Sus scrofa C1GALT1C1 C1GALT1-specific chaperone 1

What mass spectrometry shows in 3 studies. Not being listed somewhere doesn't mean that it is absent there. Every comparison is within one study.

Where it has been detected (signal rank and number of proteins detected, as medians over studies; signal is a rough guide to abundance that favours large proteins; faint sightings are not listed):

* anterior pituitary cells	rank 1300 of 6400 (1 study)
* pancreatic ductal organoids	rank 4700 of 8300 (1 study)

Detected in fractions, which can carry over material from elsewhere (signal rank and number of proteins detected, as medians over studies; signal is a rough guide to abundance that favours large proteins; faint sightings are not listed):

* gastric parietal cells, stimulation-associated vesicles	rank 160 of 2400 (1 study)